**Methylthioadenosine**

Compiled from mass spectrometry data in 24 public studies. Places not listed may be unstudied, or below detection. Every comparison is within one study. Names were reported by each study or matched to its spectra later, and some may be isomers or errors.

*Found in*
* liver (Mus musculus); 5 studies
* urine (Homo sapiens); 2 studies
* feces (Homo sapiens); 2 studies
* kidney (Mus musculus); 2 studies
* blood (Homo sapiens); 1 study
* blood plasma (Homo sapiens); 1 study
* blood serum (Homo sapiens); 1 study
* HEK293 cells (Homo sapiens); 1 study
* HEK293T cells (Homo sapiens); 1 study
* 143B cells (Homo sapiens); 1 study
* 143B cells (Homo sapiens with Saccharomyces cerevisiae); 1 study
* heart (Mus musculus); 1 study
* heart left ventricle (Mus musculus); 1 study
* skeletal muscle (Mus musculus); 1 study
* hypothalamus neurons (Mus musculus); 1 study
* small intestine (Mus musculus); 1 study
* blood plasma (Mus musculus); 1 study
* brain (Mus musculus); 1 study
* liver (Sus scrofa); 1 study
* coastal seawater (microbial community); 1 study
* open ocean seawater (microbial community); 1 study
* seawater (microbial community); 1 study
* sea ice (microbial community); 1 study
* oceanic water column (microbial community); 1 study

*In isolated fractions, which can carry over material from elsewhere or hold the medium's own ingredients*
* surface seawater, particulate matter (microbial community); 1 study

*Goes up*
* 4 °C vs -1 °C, at salinity 32 [axenic cultures of the Antarctic sea-ice diatom Nitzschia lecointei]: 1.9× (n=3)
* 4 °C vs -1 °C, at salinity 40 [axenic cultures of the Antarctic sea-ice diatom Nitzschia lecointei]: 2.9× (n=3)
* Pseudomonas aeruginosa sepsis (18 h) vs saline infusion [liver of pigs]: 1.9× (n=9)